## Rab5c Ras-related protein Rab-5C, Mus musculus (entries 1 to 248 of 497)

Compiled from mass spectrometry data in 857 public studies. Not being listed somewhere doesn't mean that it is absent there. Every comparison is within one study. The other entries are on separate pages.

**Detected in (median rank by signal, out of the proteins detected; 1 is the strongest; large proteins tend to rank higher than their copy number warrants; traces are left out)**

  liver-recruited macrophages [#120 of 4600 (1 study)]
  peritoneal macrophages [#200 of 6800 (1 study)]
  splenic red pulp macrophages [#190 of 6400 (1 study)]
  cultured microglia [#200 of 7000 (1 study)]
  microglia [#190 of 5600 (10 studies, middle half 110 to 350)]
  leukemia stem cells [#190 of 6100 (2 studies, 170 to 210)]
  spinal cord macrophages [#230 of 8400 (1 study)]
  adipose tissue [#240 of 6500 (1 study)]
  mast cells [#240 of 6600 (1 study)]
  liver endothelial cells [#200 of 4100 (1 study)]
  cerebral microvessels [#150 of 2300 (1 study)]
  blood myeloid cells [#250 of 6000 (1 study)]
  thoracic aorta [#290 of 7900 (1 study)]
  nucleus pulposus [#220 of 4300 (1 study)]
  Hoxb8-derived macrophages [#250 of 5100 (2 studies, 170 to 320)]
  cecal submucosal edema [#160 of 2100 (1 study)]
  midbrain [#250 of 5100 (1 study)]
  superior mesenteric artery [#180 of 2400 (1 study)]
  tenocytes [#300 of 6200 (1 study)]
  J774A.1 cells [#320 of 5900 (1 study)]
  late 2-cell embryo [#310 of 5200 (2 studies, 300 to 330)]
  preosteoclasts [#330 of 5600 (1 study)]
  bone marrow-derived macrophages [#260 of 3600 (13 studies, middle half 210 to 340)]
  gonadal white adipocytes [#390 of 7600 (1 study)]
  C2C12 cells [#350 of 6100 (2 studies, 200 to 510)]
  neuroblastoma tumor [#420 of 8200 (2 studies, 300 to 530)]
  marginal zone B cells [#320 of 4900 (1 study)]
  splenic marginal zone B cells [#320 of 4900 (1 study)]
  late 1-cell embryo [#340 of 5200 (2 studies, 340 to 350)]
  Hoxb8-derived neutrophils [#300 of 3900 (1 study)]
  alveolar macrophages [#310 of 4000 (1 study)]
  paw skin [#430 of 6900 (2 studies, 400 to 460)]
  pancreatic cancer cells [#450 of 7100 (1 study)]
  BMA3.1A7 cells [#400 of 5500 (1 study)]
  bEnd.3 cells [#400 of 5300 (2 studies, 350 to 460)]
  astrocytes [#460 of 6800 (2 studies, 420 to 490)]
  lung neutrophils [#350 of 4000 (2 studies, 220 to 490)]
  monocytic MDSCs [#240 of 1900 (1 study)]
  macrophages [#420 of 5500 (2 studies, 410 to 430)]
  IMG microglial cells [#510 of 7700 (2 studies, 480 to 530)]
  mixed forebrain culture [#330 of 3300 (1 study)]
  glomeruli [#570 of 9700 (1 study)]
  glomerular endothelial cells [#380 of 4000 (1 study)]
  bone marrow-derived dendritic cells [#320 of 2900 (2 studies)]
  hepatoma cells [#560 of 8600 (1 study)]
  cortical cultures [#390 of 4200 (1 study)]
  intestinal epithelial cells [#520 of 7300 (1 study)]
  kidney tubules [#480 of 6100 (2 studies, 440 to 510)]
  bone marrow-derived macrophages (Mus musculus with Mycobacterium avium) [#280 of 2100 (1 study)]
  germinal vesicle oocytes [#380 of 3800 (2 studies, 270 to 490)]
  peritoneal mast cells [#430 of 4700 (1 study)]
  osteoclasts [#380 of 3400 (1 study)]
  metaphase II oocytes [#260 of 1600 (1 study)]
  bone marrow neutrophils [#400 of 3700 (4 studies, 100 to 1200)]
  subcutaneous adipose tissue [#510 of 6200 (2 studies, 500 to 530)]
  dorsal root ganglion [#580 of 7900 (3 studies, 430 to 2400)]
  MutuDC cells [#540 of 6400 (1 study)]
  corpus callosum [#480 of 5100 (2 studies, 360 to 600)]
  hippocampal neurons [#600 of 8000 (1 study)]
  subcutaneous white adipose tissue [#520 of 5900 (2 studies, 450 to 590)]
  small intestine [#530 of 6000 (2 studies, 510 to 550)]
  bone marrow-derived dendritic cells (Mus musculus with Murine coronavirus) [#350 of 2600 (1 study)]
  cortical cultures (Mus musculus with Human alphaherpesvirus 1) [#440 of 4100 (1 study)]
  sciatic nerve [#510 of 5500 (6 studies, 240 to 1600)]
  gonadal adipose tissue [#560 of 6400 (1 study)]
  peritoneal exudate cells [#480 of 4700 (1 study)]
  MII oocytes [#500 of 5200 (3 studies, 400 to 530)]
  MIN6 cells [#520 of 5600 (2 studies, 400 to 650)]
  pancreatic epithelial cells [#510 of 5400 (1 study)]
  primary neurons [#500 of 5000 (2 studies, 400 to 610)]
  dorsal root ganglion macrophages [#310 of 1900 (1 study)]
  ovary [#600 of 6900 (2 studies, 480 to 720)]
  γδT17 cells [#560 of 6100 (1 study)]
  stomach [#640 of 7700 (3 studies, 590 to 1400)]
  mesangial cells [#440 of 3500 (1 study)]
  hematopoietic progenitor cells [#600 of 6600 (1 study)]
  circle of Willis [#470 of 4000 (1 study)]
  Hepa 1-6 cells [#600 of 6100 (2 studies, 170 to 1000)]
  GT1-7 cells [#470 of 3700 (1 study)]
  kidney [#540 of 4800 (28 studies, middle half 420 to 760)]
  cortical thymic epithelial cells [#420 of 2900 (1 study)]
  brainstem [#560 of 5000 (2 studies, 210 to 910)]
  colon (Mus musculus with Citrobacter rodentium) [#550 of 4700 (1 study)]
  cancer-associated fibroblasts [#590 of 5500 (1 study)]
  cortical GFP-negative cells [#500 of 3900 (2 studies, 460 to 550)]
  distal colon [#620 of 6000 (1 study)]
  2-cell embryo [#350 of 1800 (2 studies, 250 to 440)]
  bone marrow monocytes [#520 of 4100 (1 study)]
  immortalized macrophages [#480 of 3400 (2 studies, 260 to 700)]
  liver sinusoidal endothelial cells [#660 of 6500 (1 study)]
  BV-2 cells [#640 of 6000 (5 studies, 350 to 2800)]
  visceral adipose tissue [#650 of 6300 (2 studies, 470 to 830)]
  proximal colon [#630 of 5900 (1 study)]
  1-cell embryo [#370 of 2000 (2 studies, 250 to 500)]
  blastocyst [#550 of 4200 (5 studies, 380 to 830)]
  granulosa cells [#480 of 3200 (1 study)]
  glomerulus [#550 of 4200 (5 studies, 62 to 1800)]
  Pfa1 cells [#550 of 4100 (1 study)]
  pancreatic cancer organoids [#620 of 5100 (1 study)]
  thymus [#770 of 7800 (3 studies, 460 to 1200)]
  cortical neurons [#610 of 4900 (9 studies, middle half 350 to 830)]
  ML-1 cells [#730 of 7000 (1 study)]
  pericytes [#620 of 5000 (1 study)]
  large intestine [#750 of 7300 (1 study)]
  cortex [#440 of 2500 (5 studies, 370 to 1500)]
  8-cell embryo [#390 of 1900 (4 studies, 240 to 640)]
  jejunum [#600 of 4500 (4 studies, 510 to 1400)]
  natural killer cells [#620 of 4600 (1 study)]
  trachea [#330 of 1300 (1 study)]
  RAW264.7 cells (Mus musculus with Streptococcus suis) [#490 of 2800 (1 study)]
  naive CD8+ T cells [#640 of 4700 (2 studies, 530 to 740)]
  4-cell embryo [#380 of 1700 (4 studies, 260 to 660)]
  pulmonary artery smooth muscle cells [#440 of 2200 (1 study)]
  lung adenocarcinoma cells [#700 of 5500 (1 study)]
  embryonic fibroblasts [#670 of 5000 (25 studies, middle half 480 to 990)]
  calvarial osteoblasts [#660 of 4800 (1 study)]
  suprachiasmatic nucleus [#370 of 1500 (1 study)]
  brain endothelial cells [#530 of 3100 (7 studies, 300 to 880)]
  small mesenteric artery [#310 of 1100 (1 study)]
  AML cells [#720 of 5600 (1 study)]
  Paneth cells [#650 of 4600 (1 study)]
  hippocampal graft (Homo sapiens with Mus musculus) [#860 of 7600 (1 study)]
  Neuro-2a cells [#580 of 3500 (3 studies, 230 to 980)]
  lung endothelial cells [#300 of 900 (1 study)]
  hippocampal CA pyramidal cell layer [#610 of 3800 (1 study)]
  dentate gyrus granule cell layer [#610 of 3700 (1 study)]
  intestinal villus [#320 of 1000 (1 study)]
  mini-oocytes [#780 of 6000 (1 study)]
  fetal liver HSPCs [#620 of 3800 (1 study)]
  Paneth cells (Mus musculus with Salmonella enterica) [#680 of 4600 (1 study)]
  cerebellum [#610 of 3600 (11 studies, middle half 520 to 900)]
  3T3-L1 adipocytes [#550 of 3000 (1 study)]
  spleen [#790 of 6100 (13 studies, middle half 490 to 1100)]
  skin [#520 of 2600 (4 studies, 380 to 1500)]
  bone marrow [#530 of 2600 (5 studies, 190 to 740)]
  oocytes and preimplantation embryos [#520 of 2600 (1 study)]
  primary hepatocytes [#720 of 4900 (2 studies, 650 to 800)]
  spinal cord [#600 of 3300 (6 studies, 240 to 2000)]
  synovial fluid [#460 of 2000 (1 study)]
  RAW264.7 cells [#650 of 3800 (6 studies, 430 to 1700)]
  striatum [#740 of 4900 (10 studies, middle half 410 to 1300)]
  intestinal crypt (Paneth cell-enriched) [#330 of 1000 (1 study)]
  mIMCD-3 cells [#760 of 5100 (2 studies, 590 to 920)]
  lung [#760 of 5000 (22 studies, middle half 500 to 1000)]
  B cells [#840 of 6000 (3 studies, 490 to 4200)]
  naive CD4+ T cells [#640 of 3500 (4 studies, 160 to 890)]
  kidney cortex [#460 of 1800 (1 study)]
  pancreatic islets [#830 of 5700 (6 studies, 220 to 1900)]
  hippocampus [#710 of 4200 (44 studies, middle half 500 to 1000)]
  kidney abscess (Mus musculus with Staphylococcus aureus) [#500 of 2100 (1 study)]
  skeletal muscle endothelial cells [#310 of 810 (1 study)]
  Hoxb8 progenitor cells [#760 of 4800 (1 study)]
  spleen B cells [#850 of 5900 (2 studies, 460 to 1200)]
  T-cell blasts [#720 of 4100 (1 study)]
  spinal cord neural stem cells [#820 of 5400 (1 study)]
  CD4+ T cells [#870 of 6100 (9 studies, middle half 470 to 1200)]
  bone marrow pro/pre-B cells [#720 of 4200 (1 study)]
  morula [#550 of 2400 (4 studies, 360 to 1100)]
  frontal cortex [#740 of 4200 (3 studies, 290 to 910)]
  calvaria [#780 of 4600 (1 study)]
  embryo head [#990 of 7400 (1 study)]
  Ba/F3 cells [#810 of 4900 (3 studies, 680 to 820)]
  small intestine epithelium [#750 of 4200 (2 studies, 530 to 980)]
  T cells [#830 of 5100 (4 studies, 650 to 1600)]
  oocytes [#530 of 2000 (7 studies, 300 to 850)]
  brown adipose tissue [#640 of 3000 (10 studies, middle half 490 to 730)]
  reticulocytes [#530 of 2000 (1 study)]
  NCU10K cells [#710 of 3600 (1 study)]
  activated T cells [#560 of 2300 (1 study)]
  hepatocellular carcinoma tumor [#390 of 1100 (1 study)]
  embryonic cerebral cortex [#930 of 6200 (2 studies, 620 to 1200)]
  cortical neurons (Mus musculus with West Nile virus) [#830 of 4800 (1 study)]
  motor cortex [#550 of 2100 (1 study)]
  iKras PDAC cells [#860 of 5100 (1 study)]
  tail tendon [#580 of 2300 (1 study)]
  C2C12 myotubes [#740 of 3700 (4 studies, 370 to 1900)]
  EpH4 cells [#520 of 1800 (1 study)]
  prefrontal cortex [#910 of 5600 (4 studies, 800 to 1800)]
  full-grown oocytes [#690 of 3200 (2 studies, 660 to 720)]
  femur [#970 of 6200 (1 study)]
  kidney glomerulus [#1200 of 8800 (1 study)]
  pelvis [#970 of 6100 (1 study)]
  lymph node fibroblastic reticular cells [#660 of 2800 (1 study)]
  heart endothelial cells [#360 of 820 (1 study)]
  somites [#1100 of 7500 (1 study)]
  KP-1 cells [#760 of 3600 (1 study)]
  colon [#730 of 3300 (12 studies, middle half 590 to 1000)]
  anterior presomitic mesoderm [#1100 of 7500 (1 study)]
  dentate gyrus [#800 of 3800 (2 studies, 710 to 880)]
  forearm bone [#1000 of 6400 (1 study)]
  hypothalamus [#780 of 3600 (8 studies, middle half 640 to 960)]
  activated CD4+ T cells [#890 of 4600 (2 studies, 590 to 1200)]
  aortic arch [#580 of 1900 (2 studies, 500 to 660)]
  MEF cells [#940 of 5100 (1 study)]
  lung tumor [#940 of 5000 (2 studies, 860 to 1000)]
  sperm [#860 of 4200 (3 studies, 660 to 980)]
  back skin [#800 of 3600 (1 study)]
  immortalized bone marrow-derived macrophages [#880 of 4400 (5 studies, 240 to 1600)]
  cardiac endothelial cells [#620 of 2100 (1 study)]
  ileum [#530 of 1600 (3 studies, 440 to 780)]
  bone marrow inflammatory monocytes [#1100 of 6700 (1 study)]
  testis [#970 of 5200 (9 studies, middle half 640 to 1300)]
  NIH-3T3 cells [#920 of 4600 (8 studies, middle half 600 to 1200)]
  primary myoblasts [#970 of 5000 (2 studies)]
  forebrain excitatory neurons [#930 of 4700 (1 study)]
  inhibitory forebrain neurons [#840 of 3800 (1 study)]
  cardiac outflow tract [#1100 of 6200 (1 study)]
  prostate [#760 of 3100 (2 studies, 470 to 1100)]
  olfactory bulb [#830 of 3600 (3 studies, 700 to 990)]
  neural stem cells [#840 of 3700 (4 studies, 620 to 1000)]
  posterior presomitic mesoderm [#1200 of 7400 (1 study)]
  gastruloids [#990 of 5000 (1 study)]
  pre-B cells [#770 of 3000 (2 studies, 760 to 780)]
  TtT/GF cells [#620 of 2000 (1 study)]
  skin fibroblasts [#1000 of 5400 (1 study)]
  intestinal organoids [#950 of 4600 (3 studies, 950 to 1100)]
  podocytes [#1100 of 5500 (2 studies, 380 to 1700)]
  intestine [#1100 of 6000 (4 studies, 400 to 1600)]
  activated B cells [#1300 of 7800 (2 studies, 1200 to 1400)]
  blood progenitor cells [#1300 of 8300 (1 study)]
  brain [#1000 of 4700 (42 studies, middle half 690 to 1400)]
  KPK cells [#900 of 3700 (1 study)]
  aorta [#900 of 3600 (5 studies, 480 to 1000)]
  CD8+ T cells [#1200 of 6100 (14 studies, middle half 660 to 1400)]
  epididymal white adipose tissue [#1000 of 4600 (4 studies, 560 to 1400)]
  forepaw [#890 of 3500 (1 study)]
  periodontal ligament [#340 of 500 (1 study)]
  nucleus accumbens [#660 of 1900 (3 studies, 220 to 770)]
  ileum (Mus musculus with Schistosoma mansoni) [#510 of 1100 (1 study)]
  cytotoxic T cells [#1300 of 6600 (5 studies, 460 to 1500)]
  Purkinje cells [#800 of 2600 (1 study)]
  head [#1200 of 5800 (1 study)]
  preMegE bone marrow progenitors [#1000 of 4200 (1 study)]
  gastrocnemius muscle [#1000 of 4100 (3 studies, 820 to 2600)]
  CGR8 cells [#1200 of 6000 (1 study)]
  fibroblasts [#1300 of 6400 (2 studies, 1200 to 1300)]
  sublingual gland [#990 of 3900 (1 study)]
  blood basophils [#970 of 3700 (1 study)]
  bone marrow stromal cells [#450 of 800 (1 study)]
  induced regulatory T cells [#990 of 3800 (1 study)]
  ascites [#620 of 1500 (2 studies)]
  neural retina [#1300 of 6200 (2 studies, 1100 to 1400)]
  abscess interface (Mus musculus with Staphylococcus aureus) [#760 of 2200 (1 study)]
  embryo [#1200 of 5400 (2 studies, 1000 to 1400)]
  muscle satellite cells [#850 of 2700 (1 study)]
  cerebral cortex [#1100 of 4800 (14 studies, middle half 560 to 1500)]
  right atrium [#1200 of 5500 (2 studies, 380 to 2100)]
  gastric epithelial cells [#1100 of 4400 (1 study)]